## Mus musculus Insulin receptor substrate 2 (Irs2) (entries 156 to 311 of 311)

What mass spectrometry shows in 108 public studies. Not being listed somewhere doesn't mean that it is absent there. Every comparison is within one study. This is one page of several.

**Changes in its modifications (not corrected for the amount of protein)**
- S362 phosphorylation (P81122): pilocarpine-induced status epilepticus vs mock treatment, both 24 h after, diazepam given to both, in hippocampus of adult male C57BL/6N mice: 1.4× higher (n=4)
- S362 phosphorylation (P81122): BVD-523 vs no inhibitor, Erk1 R84S, day 3, in mouse NIH3T3 cell clones stably expressing human Erk1: 2.2× lower (n=3)
- S362 phosphorylation (P81122): full-length Fgfr2 overexpression vs GFP, in mouse NMuMG mammary epithelial cells stably expressing the indicated construct: 2.8× higher (n=4)
- S362 phosphorylation (P81122): Fgfr2 lacking exon 18 vs full-length Fgfr2, in mouse NMuMG mammary epithelial cells stably expressing the indicated construct: quantified only in Fgfr2-FL (n=4)
- S381 phosphorylation (P81122): insulin stimulation vs no insulin, both untreated, in 3T3-L1 adipocytes differentiated in culture from fibroblasts: quantified only in control insulin (n=4)
- S385 phosphorylation (P81122): insulin stimulation vs no insulin, both untreated, in 3T3-L1 adipocytes differentiated in culture from fibroblasts: 6.1× higher (n=4)
- S385 phosphorylation (P81122): insulin (100 nM, 10 min) vs no insulin, in control cells, in mouse 3T3-L1 adipocytes differentiated in culture: 3.8× higher (n=6)
- S385 phosphorylation (P81122): insulin (100 nM, 10 min) vs no insulin, in dexamethasone-treated cells, in mouse 3T3-L1 adipocytes differentiated in culture: 3.6× higher (n=4)
- S385 phosphorylation (P81122): insulin (100 nM, 10 min) vs no insulin, in TNF-treated cells, in mouse 3T3-L1 adipocytes differentiated in culture: 4.1× higher (n=4)
- S385 phosphorylation (P81122): insulin (100 nM, 10 min) vs no insulin, in MPQ-treated cells, in mouse 3T3-L1 adipocytes differentiated in culture: 2.2× higher (n=4); this study has 3 more such comparisons
- S385 phosphorylation (P81122): 450 mOsm/l medium vs 350 mOsm/l control, both at 37 °C, in quiescent primary lung fibroblasts from mice, grown to confluence in culture: 1.5× higher (n=2)
- S388 phosphorylation (P81122): insulin stimulation vs no insulin, both untreated, in 3T3-L1 adipocytes differentiated in culture from fibroblasts: 3.3× higher (n=4)
- S388 phosphorylation (P81122): insulin (100 nM, 10 min) vs no insulin, in dexamethasone-treated cells, in mouse 3T3-L1 adipocytes differentiated in culture: 2.4× higher (n=4)
- S388 phosphorylation (P81122): chronic insulin vs untreated, both insulin-stimulated, in mouse 3T3-L1 adipocytes differentiated in culture: 5.5× lower (n=4)
- S388 phosphorylation (P81122): TNF vs untreated, both insulin-stimulated, in mouse 3T3-L1 adipocytes differentiated in culture: 1.8× lower (n=4)
- S388 phosphorylation (P81122): chronic insulin vs untreated, both unstimulated, in mouse 3T3-L1 adipocytes differentiated in culture: 3.2× lower (n=4); this study has 2 more such comparisons
- S388 phosphorylation (P81122): HBSS starvation (1 h) vs fed DMEM, in ULK1-re-expressing cells, in ULK1/ULK2 double knockout mouse embryonic fibroblasts: 2.2× higher (n=5)
- S388 phosphorylation (P81122): 450 mOsm/l medium vs 350 mOsm/l control, both at 37 °C, in quiescent primary lung fibroblasts from mice, grown to confluence in culture: 1.4× higher (n=2)
- S388 phosphorylation (P81122): Fgfr2 lacking exon 18 overexpression vs GFP, in mouse NMuMG mammary epithelial cells stably expressing the indicated construct: 2.1× lower (n=4)
- S388 phosphorylation (P81122): Fgfr2 lacking exon 18 fused to Bicc1 vs full-length Fgfr2 fused to Bicc1, in mouse NMuMG mammary epithelial cells stably expressing the indicated construct: 3.3× lower (n=3)
- S511 phosphorylation (P81122): insulin (100 nM, 10 min) vs no insulin, in control cells, in mouse 3T3-L1 adipocytes differentiated in culture: 2.5× higher (n=6)
- S511 phosphorylation (P81122): insulin (100 nM, 10 min) vs no insulin, in antimycin A-treated cells, in mouse 3T3-L1 adipocytes differentiated in culture: 4.1× higher (n=4)
- S515 phosphorylation (P81122): antimycin A vs untreated, both insulin-stimulated, in mouse 3T3-L1 adipocytes differentiated in culture: 4× lower (n=4)
- S515 phosphorylation (P81122): HBSS starvation (1 h) vs fed DMEM, in ULK1-re-expressing cells, in ULK1/ULK2 double knockout mouse embryonic fibroblasts: 2.8× lower (n=5)
- S515 phosphorylation (P81122): 450 mOsm/l medium vs 350 mOsm/l control, both at 37 °C, in quiescent primary lung fibroblasts from mice, grown to confluence in culture: 1.4× higher (n=2)
- S520 phosphorylation (P81122): insulin (100 nM, 10 min) vs no insulin, in control cells, in mouse 3T3-L1 adipocytes differentiated in culture: 2.4× higher (n=6)
- S520 phosphorylation (P81122): insulin (100 nM, 10 min) vs no insulin, in dexamethasone-treated cells, in mouse 3T3-L1 adipocytes differentiated in culture: 2× higher (n=4)
- S520 phosphorylation (P81122): insulin (100 nM, 10 min) vs no insulin, in MPQ-treated cells, in mouse 3T3-L1 adipocytes differentiated in culture: 2.5× higher (n=4)
- S556 phosphorylation (P81122): chronic insulin vs untreated, both insulin-stimulated, in mouse 3T3-L1 adipocytes differentiated in culture: 1.9× lower (n=4)
- S556 phosphorylation (P81122): dexamethasone vs untreated, both insulin-stimulated, in mouse 3T3-L1 adipocytes differentiated in culture: 1.8× higher (n=4)
- S556 phosphorylation (P81122): dexamethasone vs untreated, both unstimulated, in mouse 3T3-L1 adipocytes differentiated in culture: 1.9× higher (n=4)
- S556 phosphorylation (P81122): HBSS starvation (1 h) vs fed DMEM, in ULK1-re-expressing cells, in ULK1/ULK2 double knockout mouse embryonic fibroblasts: 1.5× lower (n=5)
- S556 phosphorylation (P81122): 72 h of epiblast-like cell induction vs untreated, in mouse embryonic stem cells (E14TG2a) differentiated towards epiblast-like cells: 5.6× higher (n=4)
- S556 phosphorylation (P81122): pilocarpine-induced status epilepticus vs mock treatment, both 24 h after, diazepam given to both, in hippocampus of adult male C57BL/6N mice: 1.6× higher (n=4)
- S556 phosphorylation (P81122): 450 mOsm/l medium vs 350 mOsm/l control, both at 37 °C, in quiescent primary lung fibroblasts from mice, grown to confluence in culture: 2× higher (n=2)
- S556 phosphorylation (P81122): 32 °C vs 37 °C, both in 350 mOsm/l medium, in quiescent primary lung fibroblasts from mice, grown to confluence in culture: 1.3× lower (n=2)
- S556 phosphorylation (P81122): Fgfr2 lacking exon 18 overexpression vs GFP, in mouse NMuMG mammary epithelial cells stably expressing the indicated construct: 2.4× lower (n=4)
- S556 phosphorylation (P81122): Fgfr2 lacking exon 18 vs full-length Fgfr2, in mouse NMuMG mammary epithelial cells stably expressing the indicated construct: 2× lower (n=4)
- S556 phosphorylation (P81122): Fgfr2 lacking exon 18 fused to Bicc1 vs full-length Fgfr2 fused to Bicc1, in mouse NMuMG mammary epithelial cells stably expressing the indicated construct: 3× lower (n=3)
- S573 phosphorylation (P81122): insulin stimulation vs no insulin, both untreated, in 3T3-L1 adipocytes differentiated in culture from fibroblasts: 2.4× higher (n=4)
- S573 phosphorylation (P81122): insulin (100 nM, 10 min) vs no insulin, in control cells, in mouse 3T3-L1 adipocytes differentiated in culture: 2× higher (n=6)
- S573 phosphorylation (P81122): insulin (100 nM, 10 min) vs no insulin, in dexamethasone-treated cells, in mouse 3T3-L1 adipocytes differentiated in culture: 1.8× higher (n=4)
- S573 phosphorylation (P81122): insulin (100 nM, 10 min) vs no insulin, in TNF-treated cells, in mouse 3T3-L1 adipocytes differentiated in culture: 2.5× higher (n=4)
- S573 phosphorylation (P81122): insulin (100 nM, 10 min) vs no insulin, in MPQ-treated cells, in mouse 3T3-L1 adipocytes differentiated in culture: 2.5× higher (n=4); this study has 4 more such comparisons
- S573 phosphorylation (P81122): HBSS starvation (1 h) vs fed DMEM, in ULK1-re-expressing cells, in ULK1/ULK2 double knockout mouse embryonic fibroblasts: 2.9× lower (n=5)
- S573 phosphorylation (P81122): Fgfr2 lacking exon 18 overexpression vs GFP, in mouse NMuMG mammary epithelial cells stably expressing the indicated construct: 1.9× lower (n=4)
- S573 phosphorylation (P81122): Fgfr2 lacking exon 18 vs full-length Fgfr2, in mouse NMuMG mammary epithelial cells stably expressing the indicated construct: 1.9× lower (n=4)
- S573 phosphorylation (P81122): Fgfr2 lacking exon 18 fused to Bicc1 vs full-length Fgfr2 fused to Bicc1, in mouse NMuMG mammary epithelial cells stably expressing the indicated construct: 3.4× lower (n=3)
- S587 phosphorylation (P81122): insulin (100 nM, 10 min) vs no insulin, in control cells, in mouse 3T3-L1 adipocytes differentiated in culture: 1.9× higher (n=6)
- S587 phosphorylation (P81122): insulin (100 nM, 10 min) vs no insulin, in TNF-treated cells, in mouse 3T3-L1 adipocytes differentiated in culture: 3.6× higher (n=4)
- S587 phosphorylation (P81122): dexamethasone vs untreated, both unstimulated, in mouse 3T3-L1 adipocytes differentiated in culture: 2.1× higher (n=4)
- S590 phosphorylation (P81122): BCNU and auranofin (2 h) vs untreated, both stimulated with insulin, in 3T3-L1 adipocytes differentiated in culture from fibroblasts: 1.7× lower (n=4)
- S590 phosphorylation (P81122): insulin stimulation vs no insulin, both untreated, in 3T3-L1 adipocytes differentiated in culture from fibroblasts: 2.5× higher (n=4)
- S590 phosphorylation (P81122): insulin (100 nM, 10 min) vs no insulin, in control cells, in mouse 3T3-L1 adipocytes differentiated in culture: 1.8× higher (n=6)
- S590 phosphorylation (P81122): chronic insulin vs untreated, both insulin-stimulated, in mouse 3T3-L1 adipocytes differentiated in culture: 1.7× lower (n=4)
- S590 phosphorylation (P81122): HBSS starvation (1 h) vs fed DMEM, in ULK1-re-expressing cells, in ULK1/ULK2 double knockout mouse embryonic fibroblasts: 2.4× lower (n=5)
- S590 phosphorylation (P81122): pilocarpine-induced status epilepticus vs mock treatment, both 24 h after, diazepam given to both, in hippocampus of adult male C57BL/6N mice: 1.3× higher (n=4)
- S590 phosphorylation (P81122): long-acting glucagon analogue vs vehicle, chow diet, in liver of mice: 3.3× higher (n=4)
- S590 phosphorylation (P81122): 450 mOsm/l medium vs 350 mOsm/l control, both at 37 °C, in quiescent primary lung fibroblasts from mice, grown to confluence in culture: 1.5× higher (n=2)
- S590 phosphorylation (P81122): 32 °C vs 37 °C, both in 350 mOsm/l medium, in quiescent primary lung fibroblasts from mice, grown to confluence in culture: 1.3× lower (n=2)
- S604 phosphorylation (P81122): insulin (100 nM, 10 min) vs no insulin, in control cells, in mouse 3T3-L1 adipocytes differentiated in culture: 2.3× higher (n=6)
- S604 phosphorylation (P81122): insulin (100 nM, 10 min) vs no insulin, in dexamethasone-treated cells, in mouse 3T3-L1 adipocytes differentiated in culture: 2.1× higher (n=4)
- S604 phosphorylation (P81122): insulin (100 nM, 10 min) vs no insulin, in TNF-treated cells, in mouse 3T3-L1 adipocytes differentiated in culture: 2.2× higher (n=4)
- S604 phosphorylation (P81122): insulin (100 nM, 10 min) vs no insulin, in MPQ-treated cells, in mouse 3T3-L1 adipocytes differentiated in culture: 2.6× higher (n=4); this study has 5 more such comparisons
- S604 phosphorylation (P81122): HBSS starvation (1 h) vs fed DMEM, in ULK1-re-expressing cells, in ULK1/ULK2 double knockout mouse embryonic fibroblasts: 2.3× lower (n=5)
- S604 phosphorylation (P81122): pilocarpine-induced status epilepticus vs mock treatment, both 24 h after, diazepam given to both, in hippocampus of adult male C57BL/6N mice: 1.5× higher (n=4)
- S615 phosphorylation (P81122): insulin (100 nM, 10 min) vs no insulin, in TNF-treated cells, in mouse 3T3-L1 adipocytes differentiated in culture: 2.8× lower (n=4)
- S615 phosphorylation (P81122): HBSS starvation (1 h) vs fed DMEM, in ULK1-re-expressing cells, in ULK1/ULK2 double knockout mouse embryonic fibroblasts: 4.9× lower (n=5)
- S616 phosphorylation (P81122): insulin (100 nM, 10 min) vs no insulin, in control cells, in mouse 3T3-L1 adipocytes differentiated in culture: 10× higher (n=6)
- S616 phosphorylation (P81122): HBSS starvation (1 h) vs fed DMEM, in ULK1-re-expressing cells, in ULK1/ULK2 double knockout mouse embryonic fibroblasts: 5.2× lower (n=5)
- S616 phosphorylation (P81122): pilocarpine-induced status epilepticus vs mock treatment, both 4 h after, diazepam given to both, in hippocampus of adult male C57BL/6N mice: 1.5× higher (n=4)
- S635 phosphorylation (P81122): BCNU and auranofin (2 h) vs untreated, both stimulated with insulin, in 3T3-L1 adipocytes differentiated in culture from fibroblasts: 2.3× lower (n=4)
- S635 phosphorylation (P81122): insulin (100 nM, 10 min) vs no insulin, in dexamethasone-treated cells, in mouse 3T3-L1 adipocytes differentiated in culture: 2.8× higher (n=4)
- S635 phosphorylation (P81122): insulin (100 nM, 10 min) vs no insulin, in MPQ-treated cells, in mouse 3T3-L1 adipocytes differentiated in culture: 2× higher (n=4)
- S635 phosphorylation (P81122): pilocarpine-induced status epilepticus vs mock treatment, both 4 h after, diazepam given to both, in hippocampus of adult male C57BL/6N mice: 1.3× higher (n=4)
- S66 phosphorylation (P81122): chronic insulin vs untreated, both insulin-stimulated, in mouse 3T3-L1 adipocytes differentiated in culture: 2.1× lower (n=4)
- S66 phosphorylation (P81122): pilocarpine-induced status epilepticus vs mock treatment, both 24 h after, diazepam given to both, in hippocampus of adult male C57BL/6N mice: 1.3× higher (n=4)
- S66 phosphorylation (P81122): Fgfr2 lacking exon 18 overexpression vs GFP, in mouse NMuMG mammary epithelial cells stably expressing the indicated construct: quantified only in GFP control (n=4)
- S675 phosphorylation (P81122): insulin (100 nM, 10 min) vs no insulin, in control cells, in mouse 3T3-L1 adipocytes differentiated in culture: quantified only in control insulin (n=6)
- S675 phosphorylation (P81122): insulin (100 nM, 10 min) vs no insulin, in dexamethasone-treated cells, in mouse 3T3-L1 adipocytes differentiated in culture: quantified only in dex insulin (n=4)
- S675 phosphorylation (P81122): HBSS starvation (1 h) vs fed DMEM, in ULK1-re-expressing cells, in ULK1/ULK2 double knockout mouse embryonic fibroblasts: 4.3× lower (n=5)
- S675 phosphorylation (P81122): 4OHT induction of cRAF-ErT2 (2 h) vs non-induced, both with DMSO, in Erk1-knockout, Erk2-null mouse embryonic stem cells expressing analogue-sensitive Erk2 Q103A and inducible cRAF-ErT2: 2× higher (n=3)
- S675 phosphorylation (P81122): pilocarpine-induced status epilepticus vs mock treatment, both 24 h after, diazepam given to both, in hippocampus of adult male C57BL/6N mice: 1.4× higher (n=4)
- S675 phosphorylation (P81122): 450 mOsm/l medium vs 350 mOsm/l control, both at 37 °C, in quiescent primary lung fibroblasts from mice, grown to confluence in culture: 1.3× higher (n=2)
- S675 phosphorylation (P81122): 32 °C vs 37 °C, both in 350 mOsm/l medium, in quiescent primary lung fibroblasts from mice, grown to confluence in culture: 1.4× lower (n=2)
- S675 phosphorylation (P81122): Fgfr2 lacking exon 18 overexpression vs GFP, in mouse NMuMG mammary epithelial cells stably expressing the indicated construct: 1.6× lower (n=4)
- S675 phosphorylation (P81122): Fgfr2 lacking exon 18 fused to Bicc1 vs full-length Fgfr2 fused to Bicc1, in mouse NMuMG mammary epithelial cells stably expressing the indicated construct: 2.4× lower (n=3)
- S723 phosphorylation (P81122): pilocarpine-induced status epilepticus vs mock treatment, both 24 h after, diazepam given to both, in hippocampus of adult male C57BL/6N mice: 1.5× higher (n=4)
- S723 phosphorylation (P81122): Fgfr2 lacking exon 18 overexpression vs GFP, in mouse NMuMG mammary epithelial cells stably expressing the indicated construct: 2.1× lower (n=4)
- S723 phosphorylation (P81122): Fgfr2 lacking exon 18 vs full-length Fgfr2, in mouse NMuMG mammary epithelial cells stably expressing the indicated construct: 2× lower (n=4)
- S728 phosphorylation (P81122): 450 mOsm/l medium vs 350 mOsm/l control, both at 37 °C, in quiescent primary lung fibroblasts from mice, grown to confluence in culture: 1.7× higher (n=2)
- S744 phosphorylation (P81122): 32 °C vs 37 °C, both in 350 mOsm/l medium, in quiescent primary lung fibroblasts from mice, grown to confluence in culture: 1.6× lower (n=2)
- S796 phosphorylation (P81122): Fgfr2 lacking exon 18 overexpression vs GFP, in mouse NMuMG mammary epithelial cells stably expressing the indicated construct: 3.1× lower (n=4)
- S796 phosphorylation (P81122): Fgfr2 lacking exon 18 vs full-length Fgfr2, in mouse NMuMG mammary epithelial cells stably expressing the indicated construct: 2.1× lower (n=4)
- S819 phosphorylation (P81122): insulin (100 nM, 10 min) vs no insulin, in control cells, in mouse 3T3-L1 adipocytes differentiated in culture: 4.3× higher (n=6)
- S819 phosphorylation (P81122): insulin (100 nM, 10 min) vs no insulin, in TNF-treated cells, in mouse 3T3-L1 adipocytes differentiated in culture: 2.9× higher (n=4)
- S819 phosphorylation (P81122): insulin (100 nM, 10 min) vs no insulin, in MPQ-treated cells, in mouse 3T3-L1 adipocytes differentiated in culture: 4.6× higher (n=4)
- S907 phosphorylation (P81122): dexamethasone vs untreated, both insulin-stimulated, in mouse 3T3-L1 adipocytes differentiated in culture: 1.8× higher (n=4)
- S907 phosphorylation (P81122): Ybx1 shRNA knockdown vs non-targeting shRNA, in mouse Ba/F3 pro-B cells expressing JAK2 V617F: 1.7× higher (n=4)
- S965 phosphorylation (P81122): pilocarpine-induced status epilepticus vs mock treatment, both 24 h after, diazepam given to both, in hippocampus of adult male C57BL/6N mice: 1.7× higher (n=4)
- S976 phosphorylation (P81122): insulin (100 nM, 10 min) vs no insulin, in control cells, in mouse 3T3-L1 adipocytes differentiated in culture: quantified only in control insulin (n=6)
- S976 phosphorylation (P81122): dexamethasone vs untreated, both insulin-stimulated, in mouse 3T3-L1 adipocytes differentiated in culture: 3× lower (n=4)
- S977 phosphorylation (P81122): insulin (100 nM, 10 min) vs no insulin, in control cells, in mouse 3T3-L1 adipocytes differentiated in culture: 5.3× higher (n=6)
- S977 phosphorylation (P81122): insulin (100 nM, 10 min) vs no insulin, in antimycin A-treated cells, in mouse 3T3-L1 adipocytes differentiated in culture: 9.7× higher (n=4)
- T1091 phosphorylation (P81122): 450 mOsm/l medium vs 350 mOsm/l control, both at 37 °C, in quiescent primary lung fibroblasts from mice, grown to confluence in culture: 1.8× higher (n=2)
- T1091 phosphorylation (P81122): 32 °C vs 37 °C, both in 350 mOsm/l medium, in quiescent primary lung fibroblasts from mice, grown to confluence in culture: 1.3× lower (n=2)
- T1140 phosphorylation (P81122): insulin (100 nM, 10 min) vs no insulin, in control cells, in mouse 3T3-L1 adipocytes differentiated in culture: 3.5× higher (n=6)
- T1140 phosphorylation (P81122): antimycin A vs untreated, both insulin-stimulated, in mouse 3T3-L1 adipocytes differentiated in culture: 2.3× lower (n=4)
- T1189 phosphorylation (P81122): insulin (100 nM, 10 min) vs no insulin, in control cells, in mouse 3T3-L1 adipocytes differentiated in culture: 21× higher (n=6)
- T1189 phosphorylation (P81122): insulin (100 nM, 10 min) vs no insulin, in dexamethasone-treated cells, in mouse 3T3-L1 adipocytes differentiated in culture: 15× higher (n=4)
- T1189 phosphorylation (P81122): insulin (100 nM, 10 min) vs no insulin, in MPQ-treated cells, in mouse 3T3-L1 adipocytes differentiated in culture: quantified only in MPQ insulin (n=4)
- T311 phosphorylation (P81122): insulin (100 nM, 10 min) vs no insulin, in control cells, in mouse 3T3-L1 adipocytes differentiated in culture: 12× higher (n=6)
- T311 phosphorylation (P81122): chronic insulin vs untreated, both insulin-stimulated, in mouse 3T3-L1 adipocytes differentiated in culture: 3.1× lower (n=4)
- T311 phosphorylation (P81122): TNF vs untreated, both insulin-stimulated, in mouse 3T3-L1 adipocytes differentiated in culture: 3.3× lower (n=4)
- T311 phosphorylation (P81122): antimycin A vs untreated, both insulin-stimulated, in mouse 3T3-L1 adipocytes differentiated in culture: 2.2× lower (n=4)
- T347 phosphorylation (P81122): HBSS starvation (1 h) vs fed DMEM, in ULK1-re-expressing cells, in ULK1/ULK2 double knockout mouse embryonic fibroblasts: 7× lower (n=5)
- T401 phosphorylation (P81122): Ybx1 shRNA knockdown vs non-targeting shRNA, in mouse Ba/F3 pro-B cells expressing JAK2 V617F: quantified only in Ybx1 knockdown (n=4)
- T401 phosphorylation (P81122): TrkC D240A;D242A knock-in vs wild type, in cortex of 4-6 week-old mice: 1.4× lower (n=4)
- T517 phosphorylation (P81122): antimycin A vs untreated, both insulin-stimulated, in mouse 3T3-L1 adipocytes differentiated in culture: 2.1× lower (n=4)
- T517 phosphorylation (P81122): Ybx1 shRNA knockdown vs non-targeting shRNA, in mouse Ba/F3 pro-B cells expressing JAK2 V617F: quantified only in Ybx1 knockdown (n=4)
- T517 phosphorylation (P81122): long-acting glucagon analogue vs vehicle, chow diet, in liver of mice: 1.9× higher (n=4)
- T517 phosphorylation (P81122): Fgfr2 lacking exon 18 overexpression vs GFP, in mouse NMuMG mammary epithelial cells stably expressing the indicated construct: 2.4× lower (n=4)
- T517 phosphorylation (P81122): Fgfr2 lacking exon 18 vs full-length Fgfr2, in mouse NMuMG mammary epithelial cells stably expressing the indicated construct: 1.8× lower (n=4)
- T524 phosphorylation (P81122): insulin stimulation vs no insulin, both untreated, in 3T3-L1 adipocytes differentiated in culture from fibroblasts: 6× higher (n=4)
- T524 phosphorylation (P81122): insulin (100 nM, 10 min) vs no insulin, in control cells, in mouse 3T3-L1 adipocytes differentiated in culture: 2× higher (n=6)
- T524 phosphorylation (P81122): insulin (100 nM, 10 min) vs no insulin, in MPQ-treated cells, in mouse 3T3-L1 adipocytes differentiated in culture: 2.4× higher (n=4)
- T524 phosphorylation (P81122): HBSS starvation (1 h) vs fed DMEM, in ULK1-re-expressing cells, in ULK1/ULK2 double knockout mouse embryonic fibroblasts: 4.5× lower (n=5)
- T524 phosphorylation (P81122): pilocarpine-induced status epilepticus vs mock treatment, both 4 h after, diazepam given to both, in hippocampus of adult male C57BL/6N mice: 1.3× higher (n=4)
- T524 phosphorylation (P81122): 450 mOsm/l medium vs 350 mOsm/l control, both at 37 °C, in quiescent primary lung fibroblasts from mice, grown to confluence in culture: 1.4× higher (n=2)
- T571 phosphorylation (P81122): pilocarpine-induced status epilepticus vs mock treatment, both 24 h after, diazepam given to both, in hippocampus of adult male C57BL/6N mice: 1.4× higher (n=4)
- T571 phosphorylation (P81122): 450 mOsm/l medium vs 350 mOsm/l control, both at 37 °C, in quiescent primary lung fibroblasts from mice, grown to confluence in culture: 1.6× higher (n=2)
- T571 phosphorylation (P81122): 32 °C vs 37 °C, both in 350 mOsm/l medium, in quiescent primary lung fibroblasts from mice, grown to confluence in culture: 1.9× lower (n=2)
- T677 phosphorylation (P81122): insulin (100 nM, 10 min) vs no insulin, in MPQ-treated cells, in mouse 3T3-L1 adipocytes differentiated in culture: 11× higher (n=4)
- T677 phosphorylation (P81122): insulin (100 nM, 10 min) vs no insulin, in antimycin A-treated cells, in mouse 3T3-L1 adipocytes differentiated in culture: 9.8× higher (n=4)
- Y624 phosphotyrosine (P81122): Fgfr2 lacking exon 18 vs full-length Fgfr2, in mouse NMuMG mammary epithelial cells stably expressing the indicated construct: quantified only in Fgfr2-FL (n=3)
- Y649 phosphorylation (P81122): partial hepatectomy vs control, in liver of mice: 2.9× lower (n=7)
- Y649 phosphotyrosine (P81122): Fgfr2 lacking exon 18 vs full-length Fgfr2, in mouse NMuMG mammary epithelial cells stably expressing the indicated construct: quantified only in Fgfr2-FL (n=3)
- Y671 phosphorylation (P81122): insulin (100 nM, 10 min) vs no insulin, in control cells, in mouse 3T3-L1 adipocytes differentiated in culture: 1.5× lower (n=6)
- Y671 phosphorylation (P81122): insulin (100 nM, 10 min) vs no insulin, in antimycin A-treated cells, in mouse 3T3-L1 adipocytes differentiated in culture: 4.9× higher (n=4)
- Y671 phosphorylation (P81122): chronic insulin vs untreated, both insulin-stimulated, in mouse 3T3-L1 adipocytes differentiated in culture: 3.2× higher (n=4)
- Y671 phosphorylation (P81122): dexamethasone vs untreated, both insulin-stimulated, in mouse 3T3-L1 adipocytes differentiated in culture: 9.8× higher (n=4); this study has 3 more such comparisons
- Y671 phosphorylation (P81122): human ULK1 re-expression vs vector control, both starved in HBSS, in ULK1/ULK2 double knockout mouse embryonic fibroblasts: 2.3× higher (n=5)
- Y671 phosphotyrosine (P81122): Fgfr2 lacking exon 18 vs full-length Fgfr2, in mouse NMuMG mammary epithelial cells stably expressing the indicated construct: 3× lower (n=3)
- Y734 phosphorylation (P81122): insulin (100 nM, 10 min) vs no insulin, in dexamethasone-treated cells, in mouse 3T3-L1 adipocytes differentiated in culture: 4.8× higher (n=4)
- Y734 phosphorylation (P81122): dexamethasone vs untreated, both insulin-stimulated, in mouse 3T3-L1 adipocytes differentiated in culture: 9.6× higher (n=4)
- Y734 phosphorylation (P81122): antimycin A vs untreated, both insulin-stimulated, in mouse 3T3-L1 adipocytes differentiated in culture: 3.6× higher (n=4)
- Y734 phosphotyrosine (P81122): Fgfr2 lacking exon 18 vs full-length Fgfr2, in mouse NMuMG mammary epithelial cells stably expressing the indicated construct: 5.7× lower (n=3)
- Y814 phosphorylation (P81122): insulin (100 nM, 10 min) vs no insulin, in dexamethasone-treated cells, in mouse 3T3-L1 adipocytes differentiated in culture: 4.1× higher (n=4)
- Y814 phosphorylation (P81122): dexamethasone vs untreated, both insulin-stimulated, in mouse 3T3-L1 adipocytes differentiated in culture: 8.1× higher (n=4)
- Y814 phosphotyrosine (P81122): Fgfr2 lacking exon 18 vs full-length Fgfr2, in mouse NMuMG mammary epithelial cells stably expressing the indicated construct: 4.1× lower (n=3)
- Y970 phosphorylation (P81122): insulin (100 nM, 10 min) vs no insulin, in control cells, in mouse 3T3-L1 adipocytes differentiated in culture: 7.2× higher (n=6)
- Y970 phosphorylation (P81122): insulin (100 nM, 10 min) vs no insulin, in MPQ-treated cells, in mouse 3T3-L1 adipocytes differentiated in culture: 6.7× higher (n=4)
- Y970 phosphorylation (P81122): insulin (100 nM, 10 min) vs no insulin, in antimycin A-treated cells, in mouse 3T3-L1 adipocytes differentiated in culture: 5.8× higher (n=4)
- Y970 phosphorylation (P81122): chronic insulin vs untreated, both insulin-stimulated, in mouse 3T3-L1 adipocytes differentiated in culture: 1.9× lower (n=4)
- Y970 phosphorylation (P81122): TNF vs untreated, both insulin-stimulated, in mouse 3T3-L1 adipocytes differentiated in culture: 2.2× lower (n=4)
- Y970 phosphotyrosine (P81122): Fgfr2 lacking exon 18 vs full-length Fgfr2, in mouse NMuMG mammary epithelial cells stably expressing the indicated construct: quantified only in Fgfr2-FL (n=3)